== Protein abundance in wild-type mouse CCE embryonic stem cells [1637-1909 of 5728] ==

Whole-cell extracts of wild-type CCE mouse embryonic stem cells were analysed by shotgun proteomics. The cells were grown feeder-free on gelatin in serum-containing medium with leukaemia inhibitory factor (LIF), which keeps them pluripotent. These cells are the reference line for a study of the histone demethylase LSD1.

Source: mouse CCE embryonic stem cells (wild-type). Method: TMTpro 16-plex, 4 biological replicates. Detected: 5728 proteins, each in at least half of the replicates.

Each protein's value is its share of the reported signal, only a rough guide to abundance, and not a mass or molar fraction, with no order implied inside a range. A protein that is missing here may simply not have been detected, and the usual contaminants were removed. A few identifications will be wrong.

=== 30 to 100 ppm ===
gene,protein name
Aarsd1,Alanyl-tRNA editing protein Aarsd1
Abcb7,"Iron-sulfur clusters transporter ABCB7, mitochondrial"
Abcc4,ATP-binding cassette sub-family C member 4
Acap2,"Arf-GAP with coiled-coil, ANK repeat and PH domain-containing protein 2"
Aco1,Cytoplasmic aconitate hydratase
Adpgk,ADP-dependent glucokinase
Afg3l1,Mitochondrial inner membrane m-AAA protease component AFG3L1
Aip,AH receptor-interacting protein
Aldh1b1,"Aldehyde dehydrogenase X, mitochondrial"
Aldh3a2,Aldehyde dehydrogenase family 3 member A2
Aldh7a1,Alpha-aminoadipic semialdehyde dehydrogenase
Alyref2,Aly/REF export factor 2
Ampd2,AMP deaminase 2
Amt,"Aminomethyltransferase, mitochondrial"
Ap1g1,AP-1 complex subunit gamma-1
Aqr,RNA helicase aquarius
Arfgap2,ADP-ribosylation factor GTPase-activating protein 2
Arhgap1,Rho GTPase-activating protein 1
Armc10,Armadillo repeat-containing protein 10
Asl,Argininosuccinate lyase
Atl3,Atlastin-3
Atp1b3,Sodium/potassium-transporting ATPase subunit beta-3
Atp5f1d,"ATP synthase F(1) complex subunit delta, mitochondrial"
Atp5mg,"ATP synthase F(0) complex subunit g, mitochondrial"
Atp5mk,"ATP synthase F(0) complex subunit k, mitochondrial"
Atp6v1h,V-type proton ATPase subunit H
Atxn2,Ataxin-2
Bod1l,Biorientation of chromosomes in cell division protein 1-like 1
Brd3,Bromodomain-containing protein 3
Brix1,Ribosome biogenesis protein BRX1 homolog
Casp3,Caspase-3
Cbs,Cystathionine beta-synthase
Cc2d1b,Coiled-coil and C2 domain-containing protein 1B
Ccdc25,Coiled-coil domain-containing protein 25
Cd151,CD151 antigen
Cdc27,Cell division cycle protein 27 homolog
Cdc34,Ubiquitin-conjugating enzyme E2 R1
Cdc42bpb,Serine/threonine-protein kinase MRCK beta
Cdk11b,Cyclin-dependent kinase 11B
Cep55,Centrosomal protein of 55 kDa
Chd8,Chromodomain-helicase-DNA-binding protein 8
Chek1,Serine/threonine-protein kinase Chk1
Chmp5,Charged multivesicular body protein 5
Chtop,Chromatin target of PRMT1 protein
Ciao1,Probable cytosolic iron-sulfur protein assembly protein CIAO1
Clasp2,CLIP-associating protein 2
Clint1,Clathrin interactor 1
Cnn2,Calponin-2
Cnpy3,Protein canopy homolog 3
Coa7,Cytochrome c oxidase assembly factor 7
Cox5a,"Cytochrome c oxidase subunit 5A, mitochondrial"
Cox6c,Cytochrome c oxidase subunit 6C
Cpsf3,Cleavage and polyadenylation specificity factor subunit 3
Crkl,Crk-like protein
Crnkl1,Crooked neck-like protein 1
Ctdp1,RNA polymerase II subunit A C-terminal domain phosphatase
Ctsb,Cathepsin B
Cyb5a,Cytochrome b5
Cyb5b,Cytochrome b5 type B
Cyb5r1,NADH-cytochrome b5 reductase 1
Dars2,"Aspartate--tRNA ligase, mitochondrial"
Dbt,"Lipoamide acyltransferase component of branched-chain alpha-keto acid dehydrogenase complex, mitochondrial"
Ddi2,Protein DDI1 homolog 2
Ddx18,ATP-dependent RNA helicase DDX18
Ddx20,Probable ATP-dependent RNA helicase DDX20
Dhcr24,Delta(24)-sterol reductase
Dhx30,ATP-dependent RNA helicase DHX30
Dhx8,ATP-dependent RNA helicase DHX8
Dlg1,Disks large homolog 1
Dnajb1,DnaJ homolog subfamily B member 1
Dnajc11,DnaJ homolog subfamily C member 11
Dnajc21,DnaJ homolog subfamily C member 21
Dpf2,Zinc finger protein ubi-d4
Dst,Dystonin
Dync1i2,Cytoplasmic dynein 1 intermediate chain 2
Eed,Polycomb protein EED
Eefsec,Selenocysteine-specific elongation factor
Efl1,Elongation factor-like GTPase 1
Eloc,Elongin-C
Elp3,Elongator complex protein 3
Emc1,ER membrane protein complex subunit 1
Emc8,ER membrane protein complex subunit 8
Eml4,Echinoderm microtubule-associated protein-like 4
Ephb3,Ephrin type-B receptor 3
Erf,ETS domain-containing transcription factor ERF
Ergic1,Endoplasmic reticulum-Golgi intermediate compartment protein 1
Erh,Enhancer of rudimentary homolog
Exosc10,Exosome complex component 10
Exosc5,Exosome complex component RRP46
Faf1,FAS-associated factor 1
Fanci,Fanconi anemia group I protein homolog
Fnbp4,Formin-binding protein 4
Frg1,Protein FRG1
Gak,Cyclin-G-associated kinase
Gatad2a,Transcriptional repressor p66 alpha
Get4,Golgi to ER traffic protein 4 homolog
Glyr1,Cytokine-like nuclear factor N-PAC
Gmpr2,GMP reductase 2
Gnai3,Guanine nucleotide-binding protein G(i) subunit alpha-3
Gsk3b,Glycogen synthase kinase-3 beta
Gstm1,Glutathione S-transferase Mu 1
Gstm2,Glutathione S-transferase Mu 2
Gstm7,Glutathione S-transferase Mu 7
Gtf2b,Transcription initiation factor IIB
Gtse1,G2 and S phase-expressed protein 1
Hdac6,Protein deacetylase HDAC6
Hebp1,Heme-binding protein 1
Hexb,Beta-hexosaminidase subunit beta
Hgs,Hepatocyte growth factor-regulated tyrosine kinase substrate
Hmbs,Porphobilinogen deaminase
Hspbap1,HSPB1-associated protein 1
Igbp1,Immunoglobulin-binding protein 1
Ilk,Scaffold protein ILK
Isy1,Pre-mRNA-splicing factor ISY1 homolog
Itpa,Inosine triphosphate pyrophosphatase
Kif2a,Kinesin-like protein KIF2A
Kntc1,Kinetochore-associated protein 1
Kpna6,Importin subunit alpha-7
Lamp1,Lysosome-associated membrane glycoprotein 1
Lgals3,Galectin-3
Lin28a,Protein lin-28 homolog A
Lire1,LINE-1 retrotransposable element ORF1 protein
Llgl2,LLGL scribble cell polarity complex component 2
Lsm12,Protein LSM12
Lss,Lanosterol synthase
Mad1l1,Mitotic spindle assembly checkpoint protein MAD1
Mastl,Serine/threonine-protein kinase greatwall
Mbnl2,Muscleblind-like protein 2
Mcm8,DNA helicase MCM8
Mcts1,Malignant T-cell-amplified sequence 1
Me2,"NAD-dependent malic enzyme, mitochondrial"
Melk,Maternal embryonic leucine zipper kinase
Mfap1a,Microfibrillar-associated protein 1A
Mia3,Transport and Golgi organization protein 1 homolog
Mix23,Protein MIX23
Mki67,Proliferation marker protein Ki-67
Mms19,MMS19 nucleotide excision repair protein homolog
Mrpl11,Large ribosomal subunit protein uL11m
Mrpl15,Large ribosomal subunit protein uL15m
Mrpl43,Large ribosomal subunit protein mL43
Mrpl44,Large ribosomal subunit protein mL44
Mrps22,Small ribosomal subunit protein mS22
Mrps23,Small ribosomal subunit protein mS23
Mrps27,Small ribosomal subunit protein mS27
Mrps30,Large ribosomal subunit protein mL65
Mrps31,Small ribosomal subunit protein mS31
Mrps5,Small ribosomal subunit protein uS5m
Myo1e,Unconventional myosin-Ie
Naa10,N-alpha-acetyltransferase 10
Nacc1,Nucleus accumbens-associated protein 1
Napa,Alpha-soluble NSF attachment protein
Napg,Gamma-soluble NSF attachment protein
Nat10,RNA cytidine acetyltransferase
Ncbp1,Nuclear cap-binding protein subunit 1
Ncbp2,Nuclear cap-binding protein subunit 2
Ndc1,Nucleoporin NDC1
Ndc80,Kinetochore protein NDC80 homolog
Ndufa13,NADH dehydrogenase [ubiquinone] 1 alpha subcomplex subunit 13
Ndufa5,NADH dehydrogenase [ubiquinone] 1 alpha subcomplex subunit 5
Ndufb11,"NADH dehydrogenase [ubiquinone] 1 beta subcomplex subunit 11, mitochondrial"
Ndufs2,"NADH dehydrogenase [ubiquinone] iron-sulfur protein 2, mitochondrial"
Nif3l1,NIF3-like protein 1
Nln,"Neurolysin, mitochondrial"
Noc2l,Nucleolar complex protein 2 homolog
Nol9,Polynucleotide 5'-hydroxyl-kinase NOL9
Nudcd2,NudC domain-containing protein 2
Nudt4,Diphosphoinositol polyphosphate phosphohydrolase 2
Nudt5,ADP-sugar pyrophosphatase
Nup37,Nucleoporin Nup37
Nup54,Nuclear pore complex protein Nup54
Nup88,Nuclear pore complex protein Nup88
Paf1,RNA polymerase II-associated factor 1 homolog
Pbdc1,Protein PBDC1
Pbk,Lymphokine-activated killer T-cell-originated protein kinase
Pc,"Pyruvate carboxylase, mitochondrial"
Pdcd10,Programmed cell death protein 10
Pdk1,"[Pyruvate dehydrogenase (acetyl-transferring)] kinase isozyme 1, mitochondrial"
Pfdn5,Prefoldin subunit 5
Pgam5,"Serine/threonine-protein phosphatase PGAM5, mitochondrial"
Pgrmc1,Membrane-associated progesterone receptor component 1
Plcg1,"1-phosphatidylinositol 4,5-bisphosphate phosphodiesterase gamma-1"
Poglut1,Protein O-glucosyltransferase 1
Pola2,DNA polymerase alpha subunit B
Pold2,DNA polymerase delta subunit 2
Pold3,DNA polymerase delta subunit 3
Polr1b,DNA-directed RNA polymerase I subunit RPA2
Polr1c,DNA-directed RNA polymerases I and III subunit RPAC1
Ppm1b,Protein phosphatase 1B
Ppp4c,Serine/threonine-protein phosphatase 4 catalytic subunit
Ppp4r1,Serine/threonine-protein phosphatase 4 regulatory subunit 1
Ppp4r2,Serine/threonine-protein phosphatase 4 regulatory subunit 2
Ppp4r3b,Serine/threonine-protein phosphatase 4 regulatory subunit 3B
Prmt3,Protein arginine N-methyltransferase 3
Ptrh2,"Peptidyl-tRNA hydrolase 2, mitochondrial"
Pum2,Pumilio homolog 2
Pym1,Partner of Y14 and mago
Rab21,Ras-related protein Rab-21
Rab5b,Ras-related protein Rab-5B
Rabep2,Rab GTPase-binding effector protein 2
Rad23a,UV excision repair protein RAD23 homolog A
Rcor1,REST corepressor 1
Reps1,RalBP1-associated Eps domain-containing protein 1
Rfc1,Replication factor C subunit 1
Rfc3,Replication factor C subunit 3
Rheb,GTP-binding protein Rheb
Rnaseh2b,Ribonuclease H2 subunit B
Rnf2,E3 ubiquitin-protein ligase RING2
Rps6ka6,Ribosomal protein S6 kinase alpha-6
Rtf1,RNA polymerase-associated protein RTF1 homolog
Samhd1,Deoxynucleoside triphosphate triphosphohydrolase SAMHD1
Samm50,Sorting and assembly machinery component 50 homolog
Sar1a,Small COPII coat GTPase SAR1A
Sar1b,Small COPII coat GTPase SAR1B
Sart1,U4/U6.U5 tri-snRNP-associated protein 1
Sdad1,Protein SDA1 homolog
Sde2,Splicing regulator SDE2
Sec22b,Vesicle-trafficking protein SEC22b
Sec62,Translocation protein SEC62
Seh1l,Nucleoporin SEH1
Sepsecs,O-phosphoseryl-tRNA(Sec) selenium transferase
Slc29a1,Equilibrative nucleoside transporter 1
Slc44a1,Choline transporter-like protein 1
Smarce1,SWI/SNF-related matrix-associated actin-dependent regulator of chromatin subfamily E member 1
Sntb2,Beta-2-syntrophin
Snx12,Sorting nexin-12
Snx27,Sorting nexin-27
Snx6,Sorting nexin-6
Son,Protein SON
Sptlc2,Serine palmitoyltransferase 2
Src,Proto-oncogene tyrosine-protein kinase Src
Srprb,Signal recognition particle receptor subunit beta
Ssbp1,"Single-stranded DNA-binding protein, mitochondrial"
Ssu72,RNA polymerase II subunit A C-terminal domain phosphatase SSU72
Stk4,Serine/threonine-protein kinase 4
Strbp,Spermatid perinuclear RNA-binding protein
Swi5,DNA repair protein SWI5 homolog
Tanc1,Protein TANC1
Tars2,"Threonine--tRNA ligase, mitochondrial"
Tasor,Protein TASOR
Tbc1d15,TBC1 domain family member 15
Tbce,Tubulin-specific chaperone E
Tbl1x,F-box-like/WD repeat-containing protein TBL1X
Tbl1xr1,F-box-like/WD repeat-containing protein TBL1XR1
Tecr,Very-long-chain enoyl-CoA reductase
Tfam,"Transcription factor A, mitochondrial"
Tle1,Transducin-like enhancer protein 1
Tlk2,Serine/threonine-protein kinase tousled-like 2
Tmed2,Transmembrane emp24 domain-containing protein 2
Tmem214,Transmembrane protein 214
Top1,DNA topoisomerase 1
Tp53bp1,TP53-binding protein 1
Trmt1,tRNA (guanine(26)-N(2))-dimethyltransferase
Trmt112,Multifunctional methyltransferase subunit TRM112-like protein
Tsnax,Translin-associated protein X
Tsr1,Pre-rRNA-processing protein TSR1 homolog
Uap1l1,UDP-N-acetylhexosamine pyrophosphorylase-like protein 1
Ube3c,Ubiquitin-protein ligase E3C
Uhrf1,E3 ubiquitin-protein ligase UHRF1
Uqcrq,Cytochrome b-c1 complex subunit 8
Urb1,Nucleolar pre-ribosomal-associated protein 1
Usp39,Ubiquitin carboxyl-terminal hydrolase 39
Usp47,Ubiquitin carboxyl-terminal hydrolase 47
Vps29,Vacuolar protein sorting-associated protein 29
Wbp2,WW domain-binding protein 2
Wdr18,WD repeat-containing protein 18
Wdr45b,WD repeat domain phosphoinositide-interacting protein 3
Wdr6,tRNA (34-2'-O)-methyltransferase regulator WDR6
Xab2,Pre-mRNA-splicing factor SYF1
Yap1,Transcriptional coactivator YAP1
Ykt6,Synaptobrevin homolog YKT6
Zcchc8,Zinc finger CCHC domain-containing protein 8
Znf598,E3 ubiquitin-protein ligase ZNF598
Zw10,Centromere/kinetochore protein zw10 homolog